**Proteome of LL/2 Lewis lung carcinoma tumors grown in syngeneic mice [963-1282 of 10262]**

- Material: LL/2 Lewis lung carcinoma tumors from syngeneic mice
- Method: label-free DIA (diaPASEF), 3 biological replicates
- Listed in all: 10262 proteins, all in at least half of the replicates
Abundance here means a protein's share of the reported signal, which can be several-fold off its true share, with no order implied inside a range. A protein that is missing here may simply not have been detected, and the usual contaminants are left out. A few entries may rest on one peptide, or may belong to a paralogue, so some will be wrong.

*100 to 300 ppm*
- Aaas Aladin
- Aars1 Alanine--tRNA ligase, cytoplasmic
- Abce1 ATP-binding cassette sub-family E member 1
- Abhd14b Putative protein-lysine deacylase ABHD14B
- Acbd3 Golgi resident protein GCP60
- Acsl5 Long-chain-fatty-acid--CoA ligase 5
- Acsl6 Long-chain-fatty-acid--CoA ligase 6
- Actl6a Actin-like protein 6A
- Actr1a Alpha-centractin
- Acy1 Aminoacylase-1
- Adpgk ADP-dependent glucokinase
- Adsl Adenylosuccinate lyase
- Afg3l2 Mitochondrial inner membrane m-AAA protease component AFG3L2
- Agpat4 1-acyl-sn-glycerol-3-phosphate acyltransferase delta
- Agps Alkyldihydroxyacetonephosphate synthase, peroxisomal
- Aif1 Allograft inflammatory factor 1
- Ak3 GTP:AMP phosphotransferase AK3, mitochondrial
- Akr1a1 Aldo-keto reductase family 1 member A1
- Aldh3a1 Aldehyde dehydrogenase, dimeric NADP-preferring
- Alg5 Dolichyl-phosphate beta-glucosyltransferase
- Alox5ap Arachidonate 5-lipoxygenase-activating protein
- Ankfy1 Rabankyrin-5
- Anp32e Acidic leucine-rich nuclear phosphoprotein 32 family member E
- Aoc3 Amine oxidase [copper-containing] 3
- Ap1g1 AP-1 complex subunit gamma-1
- Ap2m1 AP-2 complex subunit mu
- Ap2s1 AP-2 complex subunit sigma
- Apobec3 DNA dC->dU-editing enzyme APOBEC-3
- Arf5 ADP-ribosylation factor 5
- Arl3 ADP-ribosylation factor-like protein 3
- Arl6ip5 PRA1 family protein 3
- Asap2 Arf-GAP with SH3 domain, ANK repeat and PH domain-containing protein 2
- Atad1 Outer mitochondrial transmembrane helix translocase
- Atp2b1 Plasma membrane calcium-transporting ATPase 1
- Atp5mj ATP synthase F(0) complex subunit j, mitochondrial
- Atp6v1e1 V-type proton ATPase subunit E 1
- Atp6v1g1 V-type proton ATPase subunit G 1
- Atxn10 Ataxin-10
- B2m Beta-2-microglobulin
- Banf1 Barrier-to-autointegration factor
- Bin1 Myc box-dependent-interacting protein 1
- Bop1 Ribosome biogenesis protein BOP1
- Bzw1 eIF5-mimic protein 2
- C3 Complement C3
- Cad Multifunctional protein CAD
- Capns1 Calpain small subunit 1
- Caprin1 Caprin-1
- Cd36 Platelet glycoprotein 4
- Cd74 H-2 class II histocompatibility antigen gamma chain
- Cdc5l Cell division cycle 5-like protein
- Cers2 Ceramide synthase 2
- Chp1 Calcineurin B homologous protein 1
- Cisd1 CDGSH iron-sulfur domain-containing protein 1
- Clint1 Clathrin interactor 1
- Cnbp CCHC-type zinc finger nucleic acid binding protein
- Cnih4 Protein cornichon homolog 4
- Cog6 Conserved oligomeric Golgi complex subunit 6
- Copz1 Coatomer subunit zeta-1
- Coro1b Coronin-1B
- Coro1c Coronin-1C
- Cpne1 Copine-1
- Crebzf CREB/ATF bZIP transcription factor
- Csnk2a1 Casein kinase II subunit alpha
- Csnk2b Casein kinase II subunit beta
- Ctps1 CTP synthase 1
- Dab2 Disabled homolog 2
- Dap3 Small ribosomal subunit protein mS29
- Dazap1 DAZ-associated protein 1
- Dbt Lipoamide acyltransferase component of branched-chain alpha-keto acid dehydrogenase complex, mitochondrial
- Ddx27 Probable ATP-dependent RNA helicase DDX27
- Ddx47 Probable ATP-dependent RNA helicase DDX47
- Ddx6 Probable ATP-dependent RNA helicase DDX6
- Derl1 Derlin-1
- Dhfr Dihydrofolate reductase
- Dhrs1 Dehydrogenase/reductase SDR family member 1
- Dkc1 H/ACA ribonucleoprotein complex subunit DKC1
- Dnai7 Dynein axonemal intermediate chain 7
- Dnaja1 DnaJ homolog subfamily A member 1
- Dnajb11 DnaJ homolog subfamily B member 11
- Dnajc8 DnaJ homolog subfamily C member 8
- Dpm1 Dolichol-phosphate mannosyltransferase subunit 1
- Dync1i2 Cytoplasmic dynein 1 intermediate chain 2
- Dynll1 Dynein light chain 1, cytoplasmic
- Ehd1 EH domain-containing protein 1
- Eif2s3x Eukaryotic translation initiation factor 2 subunit 3, X-linked
- Eif3d Eukaryotic translation initiation factor 3 subunit D
- Eif3e Eukaryotic translation initiation factor 3 subunit E
- Eif3f Eukaryotic translation initiation factor 3 subunit F
- Eif3g Eukaryotic translation initiation factor 3 subunit G
- Eif3i Eukaryotic translation initiation factor 3 subunit I
- Eif3l Eukaryotic translation initiation factor 3 subunit L
- Eif4g1 Eukaryotic translation initiation factor 4 gamma 1
- Eif5b Eukaryotic translation initiation factor 5B
- Elapor1 Endosome/lysosome-associated apoptosis and autophagy regulator 1
- Emc1 ER membrane protein complex subunit 1
- Emc3 ER membrane protein complex subunit 3
- Eng Endoglin
- Epb41l2 Band 4.1-like protein 2
- Erlin1 Erlin-1
- Fabp4 Fatty acid-binding protein, adipocyte
- FAM120A Constitutive coactivator of PPAR-gamma-like protein 1
- Farsb Phenylalanine--tRNA ligase beta subunit
- Fga Fibrinogen alpha chain
- Fgb Fibrinogen beta chain
- Fis1 Mitochondrial fission 1 protein
- Fkbp5 Peptidyl-prolyl cis-trans isomerase FKBP5
- Fubp1 Far upstream element-binding protein 1
- Fut8 Alpha-(1,6)-fucosyltransferase
- Fxr1 RNA-binding protein FXR1
- G3bp2 Ras GTPase-activating protein-binding protein 2
- Galnt7 N-acetylgalactosaminyltransferase 7
- Glb1 Beta-galactosidase
- Glg1 Golgi apparatus protein 1
- Glod4 Glyoxalase domain-containing protein 4
- Glrx3 Glutaredoxin-3
- Gmds GDP-mannose 4,6 dehydratase
- Gnb4 Guanine nucleotide-binding protein subunit beta-4
- Gng12 Guanine nucleotide-binding protein G(I)/G(S)/G(O) subunit gamma-12
- Gng4 Guanine nucleotide-binding protein G(I)/G(S)/G(O) subunit gamma-4
- Gnl1 Guanine nucleotide-binding protein-like 1
- Got1 Aspartate aminotransferase, cytoplasmic
- Gpx4 Phospholipid hydroperoxide glutathione peroxidase GPX4
- Grpel1 GrpE protein homolog 1, mitochondrial
- Gstm2 Glutathione S-transferase Mu 2
- Gtf2i General transcription factor II-I
- Gtpbp4 GTP-binding protein 4
- H2-Aa H-2 class II histocompatibility antigen, A-D alpha chain
- H2ac21 Histone H2A type 2-B
- Hars1 Histidine--tRNA ligase, cytoplasmic
- Hccs Holocytochrome c-type synthase
- Hdgf Hepatoma-derived growth factor
- Hexb Beta-hexosaminidase subunit beta
- Hk2 Hexokinase-2
- Hmgb2 High mobility group protein B2
- Hnrnph2 Heterogeneous nuclear ribonucleoprotein H2
- Hs1bp3 HCLS1-binding protein 3
- Hsd17b11 Estradiol 17-beta-dehydrogenase 11
- Hspa4l Heat shock 70 kDa protein 4L
- Hspb3 Heat shock protein beta-3
- Ide Insulin-degrading enzyme
- Idh3g Isocitrate dehydrogenase [NAD] subunit gamma 1, mitochondrial
- Ighg1 Ig gamma-1 chain C region secreted form
- Ighg2b Immunoglobulin heavy constant gamma 2B
- Iigp1 Interferon-inducible GTPase 1
- Ilf3 Interleukin enhancer-binding factor 3
- Itga3 Integrin alpha-3
- Itgam Integrin alpha-M
- Ivd Isovaleryl-CoA dehydrogenase, mitochondrial
- Kctd12 BTB/POZ domain-containing protein KCTD12
- Kpna3 Importin subunit alpha-4
- Larp7 La-related protein 7
- Lars1 Leucine--tRNA ligase, cytoplasmic
- Lasp1 LIM and SH3 domain protein 1
- Ldah Lipid droplet-associated hydrolase
- Letm1 Mitochondrial proton/calcium exchanger protein
- Lmf2 Lipase maturation factor 2
- Lpcat1 Lysophosphatidylcholine acyltransferase 1
- Lrpap1 Alpha-2-macroglobulin receptor-associated protein
- Lta4h Leukotriene A-4 hydrolase
- Luc7l Putative RNA-binding protein Luc7-like 1
- Luc7l3 Luc7-like protein 3
- Mad2l1 Mitotic spindle assembly checkpoint protein MAD2A
- Magt1 Dolichyl-diphosphooligosaccharide--protein glycosyltransferase subunit MAGT1
- Map1s Microtubule-associated protein 1S
- Mapk3 Mitogen-activated protein kinase 3
- Mat2a S-adenosylmethionine synthase isoform type-2
- Mcam Cell surface glycoprotein MUC18
- Mcm2 DNA replication licensing factor MCM2
- Mcm4 DNA replication licensing factor MCM4
- Mcm6 DNA replication licensing factor MCM6
- Me2 NAD-dependent malic enzyme, mitochondrial
- Metap2 Methionine aminopeptidase 2
- Mgat2 Alpha-1,6-mannosyl-glycoprotein 2-beta-N-acetylglucosaminyltransferase
- Mov10 Putative helicase MOV-10
- Mpdu1 Mannose-P-dolichol utilization defect 1 protein
- Mta2 Metastasis-associated protein MTA2
- Mtatp8 ATP synthase F(0) complex subunit 8
- Mtcl1 Microtubule cross-linking factor 1
- Mtdh Protein LYRIC
- Mvd Diphosphomevalonate decarboxylase
- Ndufb10 NADH dehydrogenase [ubiquinone] 1 beta subcomplex subunit 10
- Ndufb3 NADH dehydrogenase [ubiquinone] 1 beta subcomplex subunit 3
- Nes Nestin
- Nln Neurolysin, mitochondrial
- Noc3l Nucleolar complex protein 3 homolog
- Nol11 Nucleolar protein 11
- Npepps Puromycin-sensitive aminopeptidase
- Nptn Neuroplastin
- Nsfl1c NSFL1 cofactor p47
- Ntmt1 N-terminal Xaa-Pro-Lys N-methyltransferase 1
- Nudt21 Cleavage and polyadenylation specificity factor subunit 5
- Nudt5 ADP-sugar pyrophosphatase
- P01864 Ig gamma-2A chain C region secreted form
- Pacsin2 Protein kinase C and casein kinase substrate in neurons protein 2
- Pccb Propionyl-CoA carboxylase beta chain, mitochondrial
- Pdcd11 Protein RRP5 homolog
- Pdcd6 Programmed cell death protein 6
- Pdk3 [Pyruvate dehydrogenase (acetyl-transferring)] kinase isozyme 3, mitochondrial
- Pfdn2 Prefoldin subunit 2
- Pgls 6-phosphogluconolactonase
- Pgp Glycerol-3-phosphate phosphatase
- Pi4ka Phosphatidylinositol 4-kinase alpha
- Picalm Phosphatidylinositol-binding clathrin assembly protein
- Plod1 Procollagen-lysine,2-oxoglutarate 5-dioxygenase 1
- Plod3 Multifunctional procollagen lysine hydroxylase and glycosyltransferase LH3
- Pnn Pinin
- Postn Periostin
- Ppic Peptidyl-prolyl cis-trans isomerase C
- Ppp3cb Serine/threonine-protein phosphatase 2B catalytic subunit beta isoform
- Prkaca cAMP-dependent protein kinase catalytic subunit alpha
- Prmt5 Protein arginine N-methyltransferase 5
- Psap Prosaposin
- Psmb3 Proteasome subunit beta type-3
- Psmd1 26S proteasome non-ATPase regulatory subunit 1
- Psmd12 26S proteasome non-ATPase regulatory subunit 12
- Psmd13 26S proteasome non-ATPase regulatory subunit 13
- Psmd3 26S proteasome non-ATPase regulatory subunit 3
- Psmd4 26S proteasome non-ATPase regulatory subunit 4
- Psmd5 26S proteasome non-ATPase regulatory subunit 5
- Psme3 Proteasome activator complex subunit 3
- Ptbp3 Polypyrimidine tract-binding protein 3
- Ptcd3 Small ribosomal subunit protein mS39
- Ptdss2 Phosphatidylserine synthase 2
- Ptpa Serine/threonine-protein phosphatase 2A activator
- Pum3 Pumilio homolog 3
- Purb Transcriptional regulator protein Pur-beta
- Pycr2 Pyrroline-5-carboxylate reductase 2
- Pygb Glycogen phosphorylase, brain form
- Qki KH domain-containing RNA-binding protein QKI
- Rab22a Ras-related protein Rab-22A
- Rab8b Ras-related protein Rab-8B
- Ralb Ras-related protein Ral-B
- Rangap1 Ran GTPase-activating protein 1
- Rbbp7 Histone-binding protein RBBP7
- Rbms1 RNA-binding motif, single-stranded-interacting protein 1
- Rcc1 Regulator of chromosome condensation
- Rdh11 Retinol dehydrogenase 11
- Rhox5 Homeobox protein Rhox5
- Rnps1 RNA-binding protein with serine-rich domain 1
- Rpa1 Replication protein A 70 kDa DNA-binding subunit
- Rpl39 Large ribosomal subunit protein eL39
- Rrp1 Ribosomal RNA processing protein 1 homolog A
- Rtcb RNA-splicing ligase RtcB homolog
- Safb Scaffold attachment factor B1
- Safb2 Scaffold attachment factor B2
- Sbno1 Protein strawberry notch homolog 1
- Scfd1 Sec1 family domain-containing protein 1
- Sec13 Protein SEC13 homolog
- Sec23a Protein transport protein Sec23A
- Sec31a Protein transport protein Sec31A
- Sec61a2 Protein transport protein Sec61 subunit alpha isoform 2
- Sec61g Protein transport protein Sec61 subunit gamma
- Sepsecs O-phosphoseryl-tRNA(Sec) selenium transferase
- Serbp1 SERPINE1 mRNA-binding protein 1
- Sf3a1 Splicing factor 3A subunit 1
- Sf3b5 Splicing factor 3B subunit 5
- Sf3b6 Splicing factor 3B subunit 6
- Siglec1 Sialoadhesin
- Slc25a12 Electrogenic aspartate/glutamate antiporter SLC25A12, mitochondrial
- Slc30a7 Zinc transporter 7
- Smarca1 SWI/SNF-related matrix-associated actin-dependent regulator of chromatin subfamily A member 1
- Smarca5 SWI/SNF-related matrix-associated actin-dependent regulator of chromatin subfamily A member 5
- Smc1a Structural maintenance of chromosomes protein 1A
- Snrnp40 U5 small nuclear ribonucleoprotein 40 kDa protein
- Snrpf Small nuclear ribonucleoprotein F
- Sptbn1 Spectrin beta chain, non-erythrocytic 1
- Sptlc2 Serine palmitoyltransferase 2
- Srsf5 Serine/arginine-rich splicing factor 5
- Srsf9 Serine/arginine-rich splicing factor 9
- Stab1 Stabilin-1
- Stt3b Dolichyl-diphosphooligosaccharide--protein glycosyltransferase subunit STT3B
- Stx12 Syntaxin-12
- Suclg2 Succinate--CoA ligase [GDP-forming] subunit beta, mitochondrial
- Sumo2 Small ubiquitin-related modifier 2
- Sun2 SUN domain-containing protein 2
- Sypl1 Synaptophysin-like protein 1
- Tars1 Threonine--tRNA ligase 1, cytoplasmic
- Tars3 Threonine--tRNA ligase 2, cytoplasmic
- Tbca Tubulin-specific chaperone A
- Tbl3 Transducin beta-like protein 3
- Tcea1 Transcription elongation factor A protein 1
- Tcerg1 Transcription elongation regulator 1
- Tgfbi Transforming growth factor-beta-induced protein ig-h3
- Thrap3 Thyroid hormone receptor-associated protein 3
- Thy1 Thy-1 membrane glycoprotein
- Timm50 Mitochondrial import inner membrane translocase subunit TIM50
- Tmem14c Transmembrane protein 14C
- Tmem43 Transmembrane protein 43
- Tomm20 Mitochondrial import receptor subunit TOM20 homolog
- Tomm34 Mitochondrial import receptor subunit TOM34
- Tra2a Transformer-2 protein homolog alpha
- Ttll12 Tubulin--tyrosine ligase-like protein 12
- Tuba1c Tubulin alpha-1C chain
- Twf1 Twinfilin-1
- Uap1l1 UDP-N-acetylhexosamine pyrophosphorylase-like protein 1
- Uba2 SUMO-activating enzyme subunit 2
- Ube2d3/Ube2d2 Ubiquitin-conjugating enzyme E2 D3
- Ube2m NEDD8-conjugating enzyme Ubc12
- Ubxn1 UBX domain-containing protein 1
- Ugdh UDP-glucose 6-dehydrogenase
- Umps Uridine 5'-monophosphate synthase
- Uqcr10 Cytochrome b-c1 complex subunit 9
- Ush1c Harmonin
- Uso1 General vesicular transport factor p115
- Usp5 Ubiquitin carboxyl-terminal hydrolase 5
- Utp18 U3 small nucleolar RNA-associated protein 18 homolog
- Utp4 U3 small nucleolar RNA-associated protein 4 homolog
- Vamp8 Vesicle-associated membrane protein 8
- Vav3 Guanine nucleotide exchange factor VAV3
- Vcl Vinculin
- Vkorc1 Vitamin K epoxide reductase complex subunit 1
- Vma21 Vacuolar ATPase assembly integral membrane protein Vma21
- Vps26a Vacuolar protein sorting-associated protein 26A
- Vps4b Vacuolar protein sorting-associated protein 4B
- Wars1 Tryptophan--tRNA ligase, cytoplasmic
- Wars2 Tryptophan--tRNA ligase, mitochondrial
- Washc5 WASH complex subunit 5
- Wdr75 WD repeat-containing protein 75
- Xpo1 Exportin-1
- Zmpste24 CAAX prenyl protease 1 homolog